## TMPO – Thymopoietin in Canis lupus [E2R4J2]

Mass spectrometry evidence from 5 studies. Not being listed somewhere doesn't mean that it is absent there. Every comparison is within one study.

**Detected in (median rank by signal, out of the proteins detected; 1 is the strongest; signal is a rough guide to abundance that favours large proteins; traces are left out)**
- endothelial colony-forming cells — rank 770 of 7200 (1 study)
- MDCK cells (Canis lupus familiaris with Influenza A virus) — rank 400 of 1300 (1 study)
- SI-6 cells (Canis lupus familiaris with Influenza A virus) — rank 430 of 1300 (1 study)
- mammary tumor — rank 1200 of 2000 (1 study)

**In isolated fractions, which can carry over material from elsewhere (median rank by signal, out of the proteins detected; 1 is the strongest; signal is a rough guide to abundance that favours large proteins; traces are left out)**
- distal colon, mucus — rank 470 of 3600 (1 study)
- jejunum, mucus — rank 510 of 3500 (1 study)
- proximal colon, mucus — rank 500 of 3200 (1 study)
- duodenum, mucus — rank 580 of 3300 (1 study)
- ileum, mucus — rank 610 of 3100 (1 study)
- cecum, mucus — rank 700 of 2700 (1 study)

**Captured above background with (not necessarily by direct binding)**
- claudin 18.1 pull-down vs GFP alone, in anti-GFP pull-downs from MDCK-C7 cells expressing tagged human claudins or GFP: 2.3-fold (n=4)
- claudin 18.2 pull-down vs GFP alone, in anti-GFP pull-downs from MDCK-C7 cells expressing tagged human claudins or GFP: 2.2-fold (n=4)
- claudin 24 pull-down vs GFP alone, in anti-GFP pull-downs from MDCK-C7 cells expressing tagged human claudins or GFP: 2.1-fold (n=4)